**NACC2 (Nucleus accumbens-associated protein 2) in Homo sapiens**

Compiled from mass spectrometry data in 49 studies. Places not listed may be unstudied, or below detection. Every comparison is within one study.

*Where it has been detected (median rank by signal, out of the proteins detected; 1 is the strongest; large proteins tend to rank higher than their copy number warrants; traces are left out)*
• IMR-90 cells | #1300 of 7500 (1 study)
• MO3.13 cells | #890 of 1300 (1 study)
• TIG-3 cells | #3400 of 6700 (1 study)
• A-498 cells | #3600 of 7400 (1 study)
• iPSC-derived endothelial cells | #4100 of 6700 (1 study)
• MEL202 R625G-DEG cells | #4400 of 7900 (1 study)
• U2OS cells | #4800 of 8700 (1 study)
• MCF7 cells | #4500 of 7400 (2 studies, 3800 to 5300)
• cardiac organoids | #4300 of 6600 (1 study)
• melanoma cells | #4600 of 7400 (1 study)
• MIA PaCa-2 cells | #4900 of 8600 (1 study)
• MDA-MB-468 cells | #5500 of 11000 (1 study)
• ARPE-19 cells | #4900 of 8300 (1 study)
• VL-17A cells | #4200 of 6100 (1 study)
• renal proximal tubular epithelial cells (Homo sapiens with BK polyomavirus) | #4800 of 7500 (1 study)
• renal proximal tubular epithelial cells | #4800 of 7500 (1 study)
• HEK293 cells | #5800 of 9800 (2 studies, 5000 to 6600)
• HCT116 cells | #5800 of 9700 (2 studies, 5600 to 6000)
• induced pluripotent stem cells | #5600 of 8800 (2 studies, 5200 to 5900)
• LNCaP cells | #5700 of 8800 (1 study)
• A549 cells | #5500 of 8100 (3 studies, 5400 to 5800)
• SH-SY5Y cells | #5700 of 8400 (1 study)
• SK-MEL-28 cells | #6400 of 11000 (1 study)
• LS180 cells | #6500 of 11000 (1 study)
• BT-20 cells | #5600 of 8100 (1 study)
• 1321N1 cells | #6700 of 11000 (1 study)
• Huh7 cells | #7100 of 11000 (1 study)

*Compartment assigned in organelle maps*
• nucleus | NCI-H1975 cells, NCI-H2009 cells, NCI-H727 cells, SGBS preadipocytes

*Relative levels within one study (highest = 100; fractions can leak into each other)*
• HCC1569 cells 100, SK-BR-3 cells 83, BT-549 cells 66, MCF7 cells 60, down to HCC70 cells 41
• BT-20 cells 100, T47D cells 65, CAL-51 cells 65, HCC1143 cells 57, down to HCC1419 cells 45
• HCC2157 cells 100, SUM185PE cells 76, BT-549 cells 66, MDA-MB-231 cells 64, down to HCC1937 cells 42

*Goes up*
• embryoid bodies differentiated from human H9 embryonic stem cells vs human H9 embryonic stem cells | embryoid body differentiation vs undifferentiated stem cells | 1.3-fold (n=3)
• human HCCLM3 hepatocellular carcinoma cells | TGFB1 (10 ng/mL, 48 h) vs untreated | 1.5-fold (n=3)
• human HCT116 colorectal cancer cells | BRG1 knockout after 8 months vs early time point | 1.3-fold (n=2)
• human HEK293T cells | MLN4924 (2 µM, 24 h) vs DMSO | 1.9-fold (n=3)
• human iPSC-derived endothelial cells vs human induced pluripotent stem cells | iPSC-derived endothelial cells (day 21) vs undifferentiated iPSCs | 3.6-fold (n=3)
• human Ff-I01 iPSCs differentiated into hepatocyte-like cells in 2D culture | day 4 of differentiation vs day 0 iPSCs | 2.3-fold (n=2)
• human Ff-I01 iPSCs differentiated into hepatocyte-like cells in 2D culture | day 7 of differentiation vs day 0 iPSCs | 2.1-fold (n=3)
• human Ff-I01 iPSCs differentiated into hepatocyte-like cells in 2D culture | day 9 of differentiation vs day 0 iPSCs | 1.8-fold (n=3)
• human Ff-I01 iPSCs differentiated into hepatocyte-like cells in 2D culture | day 11 of differentiation vs day 0 iPSCs | 2.3-fold (n=3); this study has 2 more such comparisons
• human JMSU1 bladder cancer cells | erdafitinib-resistant vs parental | 1.9-fold (n=3)

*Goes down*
• differentiated polarized monolayers of human ARPE-19 cells | LPS (24 h) vs untreated | 1.3-fold (n=3)
• human HEK cells with inducible His-tagged SPG7 | doxycycline-induced SPG7 E409Q vs uninduced (DMSO) | 1.7-fold (n=5)
• human induced pluripotent stem cells 201B7 vs human dermal fibroblasts HDF1388 in culture | iPSC 201B7 vs parental dermal fibroblasts | 1.8-fold (n=3)
• human KOLF2.1J iPSCs differentiated into neurons in culture | day 3 of neuronal differentiation vs undifferentiated iPSCs | 1.8-fold (n=5)
• human KOLF2.1J iPSCs differentiated into neurons in culture | day 7 of neuronal differentiation vs undifferentiated iPSCs | quantified only in day 0 (n=5)
• human KOLF2.1J iPSCs differentiated into neurons in culture | day 10 of neuronal differentiation vs undifferentiated iPSCs | quantified only in day 0 (n=5)
• human KOLF2.1J iPSCs differentiated into neurons in culture | day 14 of neuronal differentiation vs undifferentiated iPSCs | quantified only in day 0 (n=5)
• human KOLF2.1J iPSCs differentiated into neurons in culture | day 21 of neuronal differentiation vs undifferentiated iPSCs | quantified only in day 0 (n=5)
• human K029A melanoma cells | chronic BRAF-inhibitor resistant vs parental, both DMSO-treated | 1.5-fold (n=3)
• human LNCaP cells | compound T (48 h) vs DMSO | 2.2-fold (n=3)
• human MCF7 breast cancer cells | STARD7 shRNA knockdown vs control shRNA | 2.1-fold (n=3)
• human MCF7 breast cancer cells | long-term estrogen-deprived (LTED) vs parental, both serum-starved and unstimulated | quantified only in parental 0 min (n=3)
• human NCI-H1944 lung adenocarcinoma cells | IFN-γ (48 h) vs no IFN-γ, both with negative control siRNA | 1.5-fold (n=3)
• human NCI-H1944 lung adenocarcinoma cells | IFN-γ (24 h) vs no IFN-γ, both with PTP4A1 siRNA | 1.4-fold (n=3)
• human NCI-H660 cells | compound T (48 h) vs DMSO | 1.6-fold (n=3)
• human PC3 cells | compound T (48 h) vs DMSO | 2.3-fold (n=3)
• in vitro differentiated human SGBS adipocytes | rosiglitazone vs DMSO (8 days) | 1.7-fold (n=3)
• in vitro differentiated human SGBS adipocytes | 10 µM TBBPA vs DMSO (8 days) | 2.4-fold (n=4)
• human SW1222 colorectal cancer cells | hypoxia vs normoxia, both at pH 6.4 | 1.8-fold (n=3)
• human SW620 colorectal adenocarcinoma cells vs human SW480 colorectal adenocarcinoma cells | SW620 vs SW480 cells | 1.6-fold (n=3)
• human THP-1 monocytic cells | 40 nM bis-HTE-dd-cGAMP for 18 h vs untreated | 1.8-fold (n=4)
• human naive pluripotent stem cells differentiated in 2D culture toward trophectoderm | 2% DMSO vs N2B27 medium without DMSO | 1.8-fold

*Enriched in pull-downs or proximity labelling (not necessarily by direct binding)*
• APEX proximity-labelling streptavidin pull-downs from human HEK293 cells expressing mu-opioid receptor | EYA4-APEX vs cytosolic APEX | 20-fold (n=3)
• native mononucleosome chromatin immunoprecipitates from human HEK293T cells | VPS72 antibody IP vs GFP antibody IP | quantified only in VPS72 IP (n=2)
• neutravidin pull-downs of biotinylated proteins from human NB4 cells expressing BirA ligase | C/EBPα p30-BirA vs BirA alone | quantified only in p30-BirA (n=4)
• streptavidin pull-downs of biotinylated proteins from human RKO cells expressing TurboID-TRIM52 vs streptavidin pull-downs of biotinylated proteins from human RKO cells expressing TurboID-EGFP | TurboID-TRIM52 pull-down vs TurboID-EGFP pull-down, both with epoxomicin | 2.8-fold (n=3)

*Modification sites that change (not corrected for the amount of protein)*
• S457 phosphorylation (Q96BF6): human cardiac myocytes (HCM) in culture | 10% serum (10 min) vs untreated | 8.3-fold lower (n=4)
• S51 phosphorylation (Q96BF6): human Jurkat T cells | activation for 15 min vs unstimulated | 2.5-fold lower (n=3)
• S51 phosphorylation (Q96BF6): human Jurkat T cells | activation for 18 h vs unstimulated | 2.7-fold lower (n=3)